# PC 16:0_18:2;O

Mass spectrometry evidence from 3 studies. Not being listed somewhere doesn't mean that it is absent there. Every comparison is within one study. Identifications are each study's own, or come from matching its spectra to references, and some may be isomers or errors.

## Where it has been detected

- bulb (Allium sativum) — 1 study
- leaf (Lactuca sativa) — 1 study
- fruit (Malus domestica) — 1 study
- liver (Mus musculus) — 1 study

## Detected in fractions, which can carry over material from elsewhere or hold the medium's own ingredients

- skeletal muscle, mitochondria (Mus musculus) — 1 study